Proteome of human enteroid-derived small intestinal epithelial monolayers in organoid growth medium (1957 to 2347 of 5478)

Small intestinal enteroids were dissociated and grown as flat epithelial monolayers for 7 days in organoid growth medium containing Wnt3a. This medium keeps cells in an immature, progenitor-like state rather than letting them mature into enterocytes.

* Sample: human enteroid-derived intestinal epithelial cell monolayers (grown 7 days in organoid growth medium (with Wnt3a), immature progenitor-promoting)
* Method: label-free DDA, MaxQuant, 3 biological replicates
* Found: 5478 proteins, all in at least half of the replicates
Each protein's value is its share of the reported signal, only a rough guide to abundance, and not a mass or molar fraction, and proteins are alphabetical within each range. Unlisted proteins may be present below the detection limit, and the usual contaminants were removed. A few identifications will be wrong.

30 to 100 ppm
A0A1W2PRB8 (Cofactor required for Sp1 transcriptional activation subunit 6); ABCB7 (Iron-sulfur clusters transporter ABCB7, mitochondrial); ABHD12 (Lysophosphatidylserine lipase ABHD12); ACADSB (Short/branched chain specific acyl-CoA dehydrogenase, mitochondrial); ACOT11 (Acyl-coenzyme A thioesterase 11); ACOT13 (Acyl-coenzyme A thioesterase 13); ACOX3 (Peroxisomal acyl-coenzyme A oxidase 3); ACTL6A (Actin-like protein 6A); ADAM10 (Disintegrin and metalloproteinase domain-containing protein 10); ADAR (Double-stranded RNA-specific adenosine deaminase); ADI1 (Acireductone dioxygenase); ADPRS (ADP-ribosylhydrolase ARH3); ADRM1 (Proteasomal ubiquitin receptor ADRM1); AIP (AH receptor-interacting protein); AKR1C2 (Aldo-keto reductase family 1 member C2); AKTIP (AKT-interacting protein); ALG13 (UDP-N-acetylglucosamine transferase subunit ALG13); ANPEP (Aminopeptidase N); AP1G2 (AP-1 complex subunit gamma-like 2); AP1M2 (AP-1 complex subunit mu-2); APP (Amyloid-beta precursor protein); ARFGEF3 (Brefeldin A-inhibited guanine nucleotide-exchange protein 3); ARHGAP17 (Rho GTPase-activating protein 17).
ARHGEF10L (Rho guanine nucleotide exchange factor 10-like protein); ASAP2 (Arf-GAP with SH3 domain, ANK repeat and PH domain-containing protein 2); ATP2A3 (Sarcoplasmic/endoplasmic reticulum calcium ATPase 3); ATP6V1D (V-type proton ATPase subunit D); ATP6V1G1 (V-type proton ATPase subunit G 1); ATP8B1 (Phospholipid-transporting ATPase IC); AVL9 (Late secretory pathway protein AVL9 homolog); B4GALT1 (Beta-1,4-galactosyltransferase 1); BAIAP2 (BAR/IMD domain-containing adapter protein 2); BCAR1 (Breast cancer anti-estrogen resistance protein 1); BDH2 (Dehydrogenase/reductase SDR family member 6); BIRC6 (Dual E2 ubiquitin-conjugating enzyme/E3 ubiquitin-protein ligase BIRC6); BPNT2 (Golgi-resident adenosine 3',5'-bisphosphate 3'-phosphatase); BTF3L4 (Transcription factor BTF3 homolog 4); CADPS (Calcium-dependent secretion activator 1); CALD1 (Caldesmon); CAMSAP3 (Calmodulin-regulated spectrin-associated protein 3); CARM1 (Histone-arginine methyltransferase CARM1); CARS2 (Probable cysteine--tRNA ligase, mitochondrial); CCDC43 (Coiled-coil domain-containing protein 43); CD44 (CD44 antigen); CDA (Cytidine deaminase); CDC42BPG (Serine/threonine-protein kinase MRCK gamma).
CDH3 (Cadherin-3); CDV3 (Protein CDV3 homolog); CEACAM1 (Cell adhesion molecule CEACAM1); CEMIP (Cell migration-inducing and hyaluronan-binding protein); CERT1 (Ceramide transfer protein); CHORDC1 (Cysteine and histidine-rich domain-containing protein 1); CHP1 (Calcineurin B homologous protein 1); CIT (Citron Rho-interacting kinase); CLIP2 (CAP-Gly domain-containing linker protein 2); CLTB (Clathrin light chain B); CLU (Clusterin); COG4 (Conserved oligomeric Golgi complex subunit 4); COG7 (Conserved oligomeric Golgi complex subunit 7); COL17A1 (Collagen alpha-1(XVII) chain); COL6A1 (Collagen alpha-1(VI) chain); COLGALT1 (Procollagen galactosyltransferase 1); COMTD1 (Catechol O-methyltransferase domain-containing protein 1); COPS5 (COP9 signalosome complex subunit 5); COPS7A (COP9 signalosome complex subunit 7a); COQ9 (Ubiquinone biosynthesis protein COQ9, mitochondrial); COX5B (Cytochrome c oxidase subunit 5B, mitochondrial); COX6A1 (Cytochrome c oxidase subunit 6A1, mitochondrial); CPSF7 (Cleavage and polyadenylation specificity factor subunit 7).
CREG1 (Protein CREG1); CSNK2B (Casein kinase II subunit beta); CTPS2 (CTP synthase 2); CUL4B (Cullin-4B); CYB5R1 (NADH-cytochrome b5 reductase 1); D2HGDH (D-2-hydroxyglutarate dehydrogenase, mitochondrial); DAD1 (Dolichyl-diphosphooligosaccharide--protein glycosyltransferase subunit DAD1); DCUN1D1 (DCN1-like protein 1); DDAH2 (Putative hydrolase DDAH2); DDX18 (ATP-dependent RNA helicase DDX18); DDX39A (ATP-dependent RNA helicase DDX39A); DDX42 (ATP-dependent RNA helicase DDX42); DENR (Density-regulated protein); DHRS1 (Dehydrogenase/reductase SDR family member 1); DHX32 (Putative pre-mRNA-splicing factor ATP-dependent RNA helicase DHX32); DIS3 (Exosome complex exonuclease RRP44); DKC1 (H/ACA ribonucleoprotein complex subunit DKC1); DNAJA3 (DnaJ homolog subfamily A member 3, mitochondrial); DPP4 (Dipeptidyl peptidase 4); DSC2 (Desmocollin-2); DUSP3 (Dual specificity protein phosphatase 3); ECHDC1 (Ethylmalonyl-CoA decarboxylase); ECHDC3 (Enoyl-CoA hydratase domain-containing protein 3, mitochondrial).
EEFSEC (Selenocysteine-specific elongation factor); EFNB1 (Ephrin-B1); EIF1 (Eukaryotic translation initiation factor 1); EIF3J (Eukaryotic translation initiation factor 3 subunit J); ELMO3 (Engulfment and cell motility protein 3); ELP1 (Elongator complex protein 1); ENSA (Alpha-endosulfine); ERGIC2 (Endoplasmic reticulum-Golgi intermediate compartment protein 2); ERH (Enhancer of rudimentary homolog); ERLIN1 (Erlin-1); ETFDH (Electron transfer flavoprotein-ubiquinone oxidoreductase, mitochondrial); EXOC8 (Exocyst complex component 8); FADS2 (Acyl-CoA 6-desaturase); FAT1 (Protocadherin Fat 1); FAU (Ubiquitin-like FUBI-ribosomal protein eS30 fusion protein); FDX1 (Adrenodoxin, mitochondrial); FGD4 (FYVE, RhoGEF and PH domain-containing protein 4); FGFBP1 (Fibroblast growth factor-binding protein 1); FLAD1 (FAD synthase); FNBP1L (Formin-binding protein 1-like); FRMD5 (FERM domain-containing protein 5); FTO (Alpha-ketoglutarate-dependent dioxygenase FTO); FTSJ3 (pre-rRNA 2'-O-ribose RNA methyltransferase FTSJ3).
FUBP3 (Far upstream element-binding protein 3); FUT3 (3-galactosyl-N-acetylglucosaminide 4-alpha-L-fucosyltransferase FUT3); FXR1 (RNA-binding protein FXR1); GALNT6 (Polypeptide N-acetylgalactosaminyltransferase 6); GAPVD1 (GTPase-activating protein and VPS9 domain-containing protein 1); GAR1 (H/ACA ribonucleoprotein complex subunit 1); GCC2 (GRIP and coiled-coil domain-containing protein 2); GCDH (Glutaryl-CoA dehydrogenase, mitochondrial); GCLM (Glutamate--cysteine ligase regulatory subunit); GLDC (Glycine dehydrogenase (decarboxylating), mitochondrial); GNA13 (Guanine nucleotide-binding protein subunit alpha-13); GNL3 (Guanine nucleotide-binding protein-like 3); GOLGA4 (Golgin subfamily A member 4); GPD1L (Glycerol-3-phosphate dehydrogenase 1-like protein); GPRC5A (Retinoic acid-induced protein 3); GSTZ1 (Maleylacetoacetate isomerase); GTPBP1 (GTP-binding protein 1); GUK1 (Guanylate kinase); HAGH (Hydroxyacylglutathione hydrolase, mitochondrial); HCCS (Holocytochrome c-type synthase); HCFC1 (Host cell factor 1); HDAC1 (Histone deacetylase 1); HEATR5B (HEAT repeat-containing protein 5B).
HEPH (Hephaestin); HID1 (Protein HID1); HNF4A (Hepatocyte nuclear factor 4-alpha); HTRA1 (Serine protease HTRA1); IBA57 (Iron-sulfur cluster assembly factor IBA57, mitochondrial); IFI30 (Gamma-interferon-inducible lysosomal thiol reductase); IFI35 (Interferon-induced 35 kDa protein); IL18 (Interleukin-18); IMPA1 (Inositol monophosphatase 1); IRGQ (Immunity-related GTPase family Q protein); ITSN1 (Intersectin-1); KALRN (Kalirin); KPNA1 (Importin subunit alpha-5); LAMTOR1 (Ragulator complex protein LAMTOR1); LCN2 (Neutrophil gelatinase-associated lipocalin); LNPEP (Leucyl-cystinyl aminopeptidase); LRPAP1 (Alpha-2-macroglobulin receptor-associated protein); LRRFIP2 (Leucine-rich repeat flightless-interacting protein 2); LSM2 (U6 snRNA-associated Sm-like protein LSm2); LSM3 (U6 snRNA-associated Sm-like protein LSm3); LSM5 (U6 snRNA-associated Sm-like protein LSm5); MACROD1 (ADP-ribose glycohydrolase MACROD1); MAN2B1 (Lysosomal alpha-mannosidase).
MAP2K3 (Dual specificity mitogen-activated protein kinase kinase 3); MAP2K4 (Dual specificity mitogen-activated protein kinase kinase 4); MAPRE2 (Microtubule-associated protein RP/EB family member 2); MAT2B (Methionine adenosyltransferase 2 subunit beta); MCCC1 (Methylcrotonoyl-CoA carboxylase subunit alpha, mitochondrial); MCM2 (DNA replication licensing factor MCM2); MEMO1 (Protein MEMO1); MGAT3 (Beta-1,4-mannosyl-glycoprotein 4-beta-N-acetylglucosaminyltransferase); MIA3 (Transport and Golgi organization protein 1 homolog); MICAL1 ([F-actin]-monooxygenase MICAL1); MIEN1 (Migration and invasion enhancer 1); MOB1A/MOB1B (MOB kinase activator 1A); MRPL10 (Large ribosomal subunit protein uL10m); MRPL15 (Large ribosomal subunit protein uL15m); MRPL28 (Large ribosomal subunit protein bL28m); MRPL4 (Large ribosomal subunit protein uL4m); MRPL40 (Large ribosomal subunit protein mL40); MRPS28 (Small ribosomal subunit protein bS1m); MRPS30 (Large ribosomal subunit protein mL65); MSH2 (DNA mismatch repair protein Msh2); MT-ATP6 (ATP synthase F(0) complex subunit a); MTA2 (Metastasis-associated protein MTA2); MTARC2 (Mitochondrial amidoxime reducing component 2).
MTM1 (Myotubularin); MTREX (Exosome RNA helicase MTR4); MUC13 (Mucin-13); MUC17 (Mucin-17); MYO9B (Unconventional myosin-IXb); NAPG (Gamma-soluble NSF attachment protein); NARS2 (Asparaginyl-tRNA synthetase); NCEH1 (Neutral cholesterol ester hydrolase 1); NCLN (BOS complex subunit NCLN); NDUFB9 (NADH dehydrogenase [ubiquinone] 1 beta subcomplex subunit 9); NDUFS7 (NADH dehydrogenase [ubiquinone] iron-sulfur protein 7, mitochondrial); NELFB (Negative elongation factor B); NFKB2 (Nuclear factor NF-kappa-B p100 subunit); NIPSNAP2 (Protein NipSnap homolog 2); NIT1 (Deaminated glutathione amidase); NOL3 (Nucleolar protein 3); NOLC1 (Nucleolar and coiled-body phosphoprotein 1); NOP9 (Nucleolar protein 9); NPC1 (NPC intracellular cholesterol transporter 1); NRDC (Nardilysin); NTPCR (Cancer-related nucleoside-triphosphatase); NUDCD1 (NudC domain-containing protein 1); NUDT12 (NAD-capped RNA hydrolase NUDT12).
NUP188 (Nucleoporin NUP188); NUP214 (Nuclear pore complex protein Nup214); OAS3 (2'-5'-oligoadenylate synthase 3); OCIAD1 (OCIA domain-containing protein 1); OCIAD2 (OCIA domain-containing protein 2); OCLN (Occludin); PABPN1 (Polyadenylate-binding protein 2); PAK1 (Serine/threonine-protein kinase PAK 1); PARVA (Alpha-parvin); PBXIP1 (Pre-B-cell leukemia transcription factor-interacting protein 1); PCCA (Propionyl-CoA carboxylase alpha chain, mitochondrial); PCK1 (Phosphoenolpyruvate carboxykinase, cytosolic [GTP]); PDCD5 (Programmed cell death protein 5); PDE12 (2',5'-phosphodiesterase 12); PFDN2 (Prefoldin subunit 2); PFDN6 (Prefoldin subunit 6); PGAM5 (Serine/threonine-protein phosphatase PGAM5, mitochondrial); PGP (Glycerol-3-phosphate phosphatase); PIGT (GPI-anchor transamidase component PIGT); PIK3C2A (Phosphatidylinositol 4-phosphate 3-kinase C2 domain-containing subunit alpha); PIK3R1 (Phosphatidylinositol 3-kinase regulatory subunit alpha); PIP4K2C (Phosphatidylinositol 5-phosphate 4-kinase type-2 gamma); PKN2 (Serine/threonine-protein kinase N2).
PLBD2 (Putative phospholipase B-like 2); PLCG2 (1-phosphatidylinositol 4,5-bisphosphate phosphodiesterase gamma-2); PLEKHA6 (Pleckstrin homology domain-containing family A member 6); PLPBP (Pyridoxal phosphate homeostasis protein); PM20D2 (Xaa-Arg dipeptidase); POLR2C (DNA-directed RNA polymerase II subunit RPB3); PPCS (Phosphopantothenate--cysteine ligase); PPFIA1 (Liprin-alpha-1); PPIH (Peptidyl-prolyl cis-trans isomerase H); PPM1G (Protein phosphatase 1G); PPP1R14B (Protein phosphatase 1 regulatory subunit 14B); PPP4C (Serine/threonine-protein phosphatase 4 catalytic subunit); PRPSAP1 (Phosphoribosyl pyrophosphate synthase-associated protein 1); PRR5-ARHGAP8 (PRR5-ARHGAP8 readthrough); PSME4 (Proteasome activator complex subunit 4); PTGR2 (Prostaglandin reductase 2); PTMA (Prothymosin alpha); PTPN6 (Tyrosine-protein phosphatase non-receptor type 6); PTRH2 (Peptidyl-tRNA hydrolase 2, mitochondrial); PWP2 (Periodic tryptophan protein 2 homolog); PYCR1 (Pyrroline-5-carboxylate reductase 1, mitochondrial); PYCR2 (Pyrroline-5-carboxylate reductase 2); QDPR (Dihydropteridine reductase).
RAB11A (Ras-related protein Rab-11A); RAB13 (Ras-related protein Rab-13); RAB27B (Ras-related protein Rab-27B); RABGAP1 (Rab GTPase-activating protein 1); RALGAPB (Ral GTPase-activating protein subunit beta); RAP1A (Ras-related protein Rap-1A); RBM3 (RNA-binding protein 3); RBM8A (RNA-binding protein 8A); RECQL (ATP-dependent DNA helicase Q1); REEP5 (Receptor expression-enhancing protein 5); REPS1 (RalBP1-associated Eps domain-containing protein 1); RHOG (Rho-related GTP-binding protein RhoG); RHOT2 (Mitochondrial Rho GTPase 2); RIPK1 (Receptor-interacting serine/threonine-protein kinase 1); RMDN3 (Regulator of microtubule dynamics protein 3); ROCK1 (Rho-associated protein kinase 1); RPA3 (Replication protein A 14 kDa subunit); RPE (Ribulose-phosphate 3-epimerase); RPL28 (Large ribosomal subunit protein eL28); RPRD1B (Regulation of nuclear pre-mRNA domain-containing protein 1B); RRAS (Ras-related protein R-Ras); RTKN (Rhotekin); SAP18 (Histone deacetylase complex subunit SAP18).
SBF1 (Myotubularin-related protein 5); SBNO1 (Protein strawberry notch homolog 1); SCPEP1 (Retinoid-inducible serine carboxypeptidase); SCRN1 (Secernin-1); SCYL2 (SCY1-like protein 2); SDC1 (Syndecan-1); SDF4 (45 kDa calcium-binding protein); SDR39U1 (Epimerase family protein SDR39U1); SELENOF (Selenoprotein F); SELENOI (Ethanolaminephosphotransferase 1); SEPTIN8 (Septin-8); SF3A2 (Splicing factor 3A subunit 2); SH3BGRL2 (SH3 domain-binding glutamic acid-rich-like protein 2); SLC12A2 (Solute carrier family 12 member 2); SLC1A5 (Neutral amino acid transporter B(0)); SLC25A22 (Mitochondrial glutamate carrier 1); SLC33A1 (Acetyl-coenzyme A transporter 1); SLC4A4 (Electrogenic sodium bicarbonate cotransporter 1); SLC50A1 (Sugar transporter SWEET1); SLC9A1 (Sodium/hydrogen exchanger 1); SLIRP (SRA stem-loop-interacting RNA-binding protein, mitochondrial); SMAD4 (Mothers against decapentaplegic homolog 4); SMCHD1 (Structural maintenance of chromosomes flexible hinge domain-containing protein 1).
SMU1 (WD40 repeat-containing protein SMU1); SNRNP40 (U5 small nuclear ribonucleoprotein 40 kDa protein); SNX4 (Sorting nexin-4); SRPRB (Signal recognition particle receptor subunit beta); SRRM1 (Serine/arginine repetitive matrix protein 1); SRSF11 (Serine/arginine-rich splicing factor 11); SRSF7 (Serine/arginine-rich splicing factor 7); STAT6 (Signal transducer and activator of transcription 6); STAU1 (Double-stranded RNA-binding protein Staufen homolog 1); STIM1 (Stromal interaction molecule 1); STX4 (Syntaxin-4); STXBP3 (Syntaxin-binding protein 3); SUB1 (Activated RNA polymerase II transcriptional coactivator p15); SYPL1 (Synaptophysin-like protein 1); TAP1 (Antigen peptide transporter 1); TAP2 (Antigen peptide transporter 2); TCEA1 (Transcription elongation factor A protein 1); TCERG1 (Transcription elongation regulator 1); TEP1 (Telomerase protein component 1); THOC2 (THO complex subunit 2); THRAP3 (Thyroid hormone receptor-associated protein 3); TIA1 (Cytotoxic granule associated RNA binding protein TIA1); TMEM205 (Transmembrane protein 205).
TNFAIP8 (Tumor necrosis factor alpha-induced protein 8); TOM1L1 (TOM1-like protein 1); TOMM7 (Mitochondrial import receptor subunit TOM7 homolog); TOR1AIP1 (Torsin-1A-interacting protein 1); TPPP3 (Tubulin polymerization-promoting protein family member 3); TRADD (Tumor necrosis factor receptor type 1-associated DEATH domain protein); TRIM29 (Tripartite motif-containing protein 29); TRIM47 (E3 ubiquitin-protein ligase TRIM47); TRIP12 (E3 ubiquitin-protein ligase TRIP12); TRPM4 (Transient receptor potential cation channel subfamily M member 4); TTC1 (Tetratricopeptide repeat protein 1); UACA (Uveal autoantigen with coiled-coil domains and ankyrin repeats); UBA5 (Ubiquitin-like modifier-activating enzyme 5); UBE4A (Ubiquitin conjugation factor E4 A); UBE4B (Ubiquitin conjugation factor E4 B); UBQLN2 (Ubiquilin-2); UBQLN4 (Ubiquilin-4); UBXN6 (UBX domain-containing protein 6); VMP1 (Vacuole membrane protein 1); VPS51 (Vacuolar protein sorting-associated protein 51 homolog); WASL (Actin nucleation-promoting factor WASL); WDR77 (Methylosome protein WDR77); XRCC4 (DNA repair protein XRCC4).
YES1 (Tyrosine-protein kinase Yes); YIPF2 (Protein YIPF2); ZW10 (Centromere/kinetochore protein zw10 homolog).

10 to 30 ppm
ACSF3 (Malonate--CoA ligase ACSF3, mitochondrial); ARHGEF1 (Rho guanine nucleotide exchange factor 1); ARPC5L (Actin-related protein 2/3 complex subunit 5-like protein); ATP5ME (ATP synthase F(0) complex subunit e, mitochondrial); BRK1 (Protein BRICK1); CHMP2B (Charged multivesicular body protein 2b); CLYBL (Citramalyl-CoA lyase, mitochondrial); CNBP (CCHC-type zinc finger nucleic acid binding protein); COPS6 (COP9 signalosome complex subunit 6); CSK (Tyrosine-protein kinase CSK); CSTF3 (Cleavage stimulation factor subunit 3); DDR1 (Epithelial discoidin domain-containing receptor 1); ESRP2 (Epithelial splicing regulatory protein 2); GID8 (Glucose-induced degradation protein 8 homolog); GLB1L2 (Beta-galactosidase-1-like protein 2); GOLM1 (Golgi membrane protein 1); HIGD1A (HIG1 domain family member 1A, mitochondrial); IRF2BP2 (Interferon regulatory factor 2-binding protein 2); KLK6 (Kallikrein-6); LPIN1 (Phosphatidate phosphatase LPIN1); LTN1 (E3 ubiquitin-protein ligase listerin); LZIC (Protein LZIC); MCAT (Malonyl-CoA-acyl carrier protein transacylase, mitochondrial).
ME3 (NADP-dependent malic enzyme, mitochondrial); NAA10 (N-alpha-acetyltransferase 10); NBAS (NBAS subunit of NRZ tethering complex); NDUFA6 (NADH dehydrogenase [ubiquinone] 1 alpha subcomplex subunit 6); NMES1 (Normal mucosa of esophagus-specific gene 1 protein); PBDC1 (Protein PBDC1); PCCB (Propionyl-CoA carboxylase beta chain, mitochondrial); PITHD1 (PITH domain-containing protein 1); PLSCR1 (Phospholipid scramblase 1); PNN (Pinin); PTK7 (Inactive tyrosine-protein kinase 7); SEC61G (Protein transport protein Sec61 subunit gamma); SNX5 (Sorting nexin-5); STRIP1 (Striatin-interacting protein 1); TBC1D4 (TBC1 domain family member 4); TMED5 (Transmembrane emp24 domain-containing protein 5); TMEM87A (Transmembrane protein 87A); TMX3 (Protein disulfide-isomerase TMX3); TP53BP1 (TP53-binding protein 1); WDFY1 (WD repeat and FYVE domain-containing protein 1).